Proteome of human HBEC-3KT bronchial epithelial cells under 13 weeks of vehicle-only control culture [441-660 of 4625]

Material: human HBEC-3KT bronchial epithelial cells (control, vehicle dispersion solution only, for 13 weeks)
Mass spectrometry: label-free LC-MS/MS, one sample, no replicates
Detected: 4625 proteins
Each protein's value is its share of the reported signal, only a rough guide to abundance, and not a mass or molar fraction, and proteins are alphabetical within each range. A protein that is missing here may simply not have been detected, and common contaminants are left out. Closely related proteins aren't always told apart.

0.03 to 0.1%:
gene name	name
ADH5	Alcohol dehydrogenase class-3
ADK	Adenosine kinase
AIMP1	Aminoacyl tRNA synthase complex-interacting multifunctional protein 1
AK2	Adenylate kinase 2, mitochondrial
AKR1C1	Aldo-keto reductase family 1 member C1
ALDH18A1	Delta-1-pyrroline-5-carboxylate synthase
ALYREF	THO complex subunit 4
BTF3	Transcription factor BTF3
C1QBP	Complement component 1 Q subcomponent-binding protein, mitochondrial
CALU	Calumenin
CAPZA1	F-actin-capping protein subunit alpha-1
CD59	CD59 glycoprotein
CDV3	Protein CDV3 homolog
CHD4	Chromodomain-helicase-DNA-binding protein 4
CNDP2	Cytosolic non-specific dipeptidase
COL17A1	Collagen alpha-1(XVII) chain
COPB2	Coatomer subunit beta'
COPG1	Coatomer subunit gamma-1
CSDE1	Cold shock domain-containing protein E1
CTNND1	Catenin delta-1
CTPS1	CTP synthase 1
CTSB	Cathepsin B
CTTN	Src substrate cortactin
DDOST	Dolichyl-diphosphooligosaccharide--protein glycosyltransferase 48 kDa subunit
DDX1	ATP-dependent RNA helicase DDX1
DDX6	Probable ATP-dependent RNA helicase DDX6
DHCR24	Delta(24)-sterol reductase
DHX15	ATP-dependent RNA helicase DHX15
EFTUD2	116 kDa U5 small nuclear ribonucleoprotein component
EHD1	EH domain-containing protein 1
EIF2A	Eukaryotic translation initiation factor 2A
EIF3D	Eukaryotic translation initiation factor 3 subunit D
EIF3F	Eukaryotic translation initiation factor 3 subunit F
EIF4A3	Eukaryotic initiation factor 4A-III
ERO1A	ERO1-like protein alpha
EZR	Ezrin
FH	Fumarate hydratase, mitochondrial
GLUL	Glutamine synthetase
GNAI2	Guanine nucleotide-binding protein G(i) subunit alpha-2
GNB1	Guanine nucleotide-binding protein G(I)/G(S)/G(T) subunit beta-1
GOT1	Aspartate aminotransferase, cytoplasmic
GSTO1	Glutathione S-transferase omega-1
H3C15	Histone H3.2
HDGF	Hepatoma-derived growth factor
HMGB3	High mobility group protein B3
HNRNPUL2	Heterogeneous nuclear ribonucleoprotein U-like protein 2
HYOU1	Hypoxia up-regulated protein 1
KTN1	Kinectin
MAPRE1	Microtubule-associated protein RP/EB family member 1
MCM2	DNA replication licensing factor MCM2
MKI67	Proliferation marker protein Ki-67
MTAP	S-methyl-5'-thioadenosine phosphorylase
NAMPT	Nicotinamide phosphoribosyltransferase
NARS1	Asparagine--tRNA ligase, cytoplasmic
NPEPPS	Puromycin-sensitive aminopeptidase
NQO1	NAD(P)H dehydrogenase [quinone] 1
NUMA1	Nuclear mitotic apparatus protein 1
OLA1	Obg-like ATPase 1
PALLD	Palladin
PDLIM7	PDZ and LIM domain protein 7
PHGDH	D-3-phosphoglycerate dehydrogenase
PLIN3	Perilipin-3
PRDX2	Peroxiredoxin-2
PRMT1	Protein arginine N-methyltransferase 1
PRPF19	Pre-mRNA-processing factor 19
PSMC3	26S proteasome regulatory subunit 6A
PSMC6	26S proteasome regulatory subunit 10B
PSMD2	26S proteasome non-ATPase regulatory subunit 2
PSMD4	26S proteasome non-ATPase regulatory subunit 4
PSME1	Proteasome activator complex subunit 1
PTGES3	Prostaglandin E synthase 3
QARS1	Glutamine--tRNA ligase
RAC1/RAC3	Ras-related C3 botulinum toxin substrate 1
RAD23B	UV excision repair protein RAD23 homolog B
RANGAP1	Ran GTPase-activating protein 1
RBBP7	Histone-binding protein RBBP7
RCC1	Regulator of chromosome condensation
RNPEP	Aminopeptidase B
RPL15	Large ribosomal subunit protein eL15
RPL8	Large ribosomal subunit protein uL2
RPLP1	Large ribosomal subunit protein P1
RPN2	Dolichyl-diphosphooligosaccharide--protein glycosyltransferase subunit 2
RPS10/RPS10P5	Small ribosomal subunit protein eS10
RPS24	Small ribosomal subunit protein eS24
RSL1D1	Ribosomal L1 domain-containing protein 1
SERPINB2	Plasminogen activator inhibitor 2
SRSF1	Serine/arginine-rich splicing factor 1
SRSF3	Serine/arginine-rich splicing factor 3
SUPT16H	FACT complex subunit SPT16
TARS1	Threonine--tRNA ligase 1, cytoplasmic
TGFBI	Transforming growth factor-beta-induced protein ig-h3
THBS1	Thrombospondin-1
TOP1	DNA topoisomerase 1
TPR	Nucleoprotein TPR
TXNDC17	Thioredoxin domain-containing protein 17
UBE2N	Ubiquitin-conjugating enzyme E2 N
UPF1	Regulator of nonsense transcripts 1
XPO1	Exportin-1
YARS1	Tyrosine--tRNA ligase, cytoplasmic
YWHAG	14-3-3 protein gamma

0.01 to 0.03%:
gene	protein
AKR1B1	Aldo-keto reductase family 1 member B1
ALDH3A2	Aldehyde dehydrogenase family 3 member A2
ALDOC	Fructose-bisphosphate aldolase C
ANXA4	Annexin A4
AP2A1	AP-2 complex subunit alpha-1
AP3B1	AP-3 complex subunit beta-1
APEX1	DNA repair nuclease/redox regulator APEX1
APMAP	Adipocyte plasma membrane-associated protein
ARPC4	Actin-related protein 2/3 complex subunit 4
ATOX1	Copper transport protein ATOX1
ATP5PB	ATP synthase peripheral stalk subunit b, mitochondrial
ATP5PD	ATP synthase peripheral stalk subunit d, mitochondrial
CALD1	Caldesmon
CAPG	Macrophage-capping protein
CAPZA2	F-actin-capping protein subunit alpha-2
CCAR2	Cell cycle and apoptosis regulator protein 2
CDK1	Cyclin-dependent kinase 1
CKAP5	Cytoskeleton-associated protein 5
CORO1C	Coronin-1C
CPNE3	Copine-3
CS	Citrate synthase, mitochondrial
CSRP1	Cysteine and glycine-rich protein 1
CTNNB1	Catenin beta-1
DDT/DDTL	D-dopachrome decarboxylase
DNM1L	Dynamin-1-like protein
EHD2	EH domain-containing protein 2
EIF2S2	Eukaryotic translation initiation factor 2 subunit 2
EIF3H	Eukaryotic translation initiation factor 3 subunit H
EIF3I	Eukaryotic translation initiation factor 3 subunit I
EIF3L	Eukaryotic translation initiation factor 3 subunit L
EIF5B	Eukaryotic translation initiation factor 5B
EPS8L2	Epidermal growth factor receptor kinase substrate 8-like protein 2
ERH	Enhancer of rudimentary homolog
ESD	S-formylglutathione hydrolase
ETFA	Electron transfer flavoprotein subunit alpha, mitochondrial
ETFB	Electron transfer flavoprotein subunit beta
FAM83H	Protein FAM83H
FARSB	Phenylalanine--tRNA ligase beta subunit
FAU	Ubiquitin-like FUBI-ribosomal protein eS30 fusion protein
FEN1	Flap endonuclease 1
FKBP3	Peptidyl-prolyl cis-trans isomerase FKBP3
FKBP5	Peptidyl-prolyl cis-trans isomerase FKBP5
FLII	Protein flightless-1 homolog
FUBP3	Far upstream element-binding protein 3
GLRX3	Glutaredoxin-3
GPD2	Glycerol-3-phosphate dehydrogenase, mitochondrial
GSPT1	Eukaryotic peptide chain release factor GTP-binding subunit ERF3A
GSR	Glutathione reductase, mitochondrial
HNRNPUL1	Heterogeneous nuclear ribonucleoprotein U-like protein 1
HSPA6/HSPA7	Heat shock 70 kDa protein 6
IPO7	Importin-7
LAD1	Ladinin-1
LMAN2	Vesicular integral-membrane protein VIP36
LRRFIP1	Leucine-rich repeat flightless-interacting protein 1
MARS1	Methionine--tRNA ligase, cytoplasmic
MCM3	DNA replication licensing factor MCM3
MCM4	DNA replication licensing factor MCM4
MCM5	DNA replication licensing factor MCM5
MCM6	DNA replication licensing factor MCM6
MYBBP1A	Myb-binding protein 1A
MYO1C	Unconventional myosin-Ic
NAA15	N-alpha-acetyltransferase 15, NatA auxiliary subunit
NASP	Nuclear autoantigenic sperm protein
NDUFS1	NADH-ubiquinone oxidoreductase 75 kDa subunit, mitochondrial
NIBAN2	Protein Niban 2
NOP56	Nucleolar protein 56
NOP58	Nucleolar protein 58
NSFL1C	NSFL1 cofactor p47
OTUB1	Ubiquitin thioesterase OTUB1
PAFAH1B1	Platelet-activating factor acetylhydrolase IB subunit beta
PDLIM4	PDZ and LIM domain protein 4
PKP1	Plakophilin-1
PLOD2	Procollagen-lysine,2-oxoglutarate 5-dioxygenase 2
PPP1CB	Serine/threonine-protein phosphatase PP1-beta catalytic subunit
PPP2CA	Serine/threonine-protein phosphatase 2A catalytic subunit alpha isoform
PSMA3	Proteasome subunit alpha type-3
PSMA4	Proteasome subunit alpha type-4
PSMB2	Proteasome subunit beta type-2
PSMB5	Proteasome subunit beta type-5
PSMC1	26S proteasome regulatory subunit 4
PSMC4	26S proteasome regulatory subunit 6B
PSMD13	26S proteasome non-ATPase regulatory subunit 13
PSMD14	26S proteasome non-ATPase regulatory subunit 14
PSMD3	26S proteasome non-ATPase regulatory subunit 3
PSMD6	26S proteasome non-ATPase regulatory subunit 6
PSME3	Proteasome activator complex subunit 3
PTPN1	Tyrosine-protein phosphatase non-receptor type 1
RAB2A	Ras-related protein Rab-2A
RANBP2	E3 SUMO-protein ligase RanBP2
RBM14	RNA-binding protein 14
RBMX	RNA-binding motif protein, X chromosome
RPL19	Large ribosomal subunit protein eL19
RPL31	Large ribosomal subunit protein eL31
SARS1	Serine--tRNA ligase, cytoplasmic
SDHA	Succinate dehydrogenase [ubiquinone] flavoprotein subunit, mitochondrial
SERPINB1	Leukocyte elastase inhibitor
SERPINB6	Serpin B6
SF3A1	Splicing factor 3A subunit 1
SF3B2	Splicing factor 3B subunit 2
SF3B3	Splicing factor 3B subunit 3
SKP1	S-phase kinase-associated protein 1
SNRPD1	Small nuclear ribonucleoprotein Sm D1
SOD1	Superoxide dismutase [Cu-Zn]
STAU1	Double-stranded RNA-binding protein Staufen homolog 1
SUB1	Activated RNA polymerase II transcriptional coactivator p15
THRAP3	Thyroid hormone receptor-associated protein 3
TMPO	Lamina-associated polypeptide 2, isoform alpha
TMSB10	Thymosin beta-10
TRAP1	Heat shock protein 75 kDa, mitochondrial
TXNDC5	Thioredoxin domain-containing protein 5
TXNL1	Thioredoxin-like protein 1
UBAP2L	Ubiquitin-associated protein 2-like
UBE2D2/UBE2D3	Ubiquitin-conjugating enzyme E2 D2
UBE2V1	Ubiquitin-conjugating enzyme E2 variant 1
UBQLN1	Ubiquilin-1
UGP2	UTP--glucose-1-phosphate uridylyltransferase
USP14	Ubiquitin carboxyl-terminal hydrolase 14
VAPA	Vesicle-associated membrane protein-associated protein A
VPS35	Vacuolar protein sorting-associated protein 35
YWHAH	14-3-3 protein eta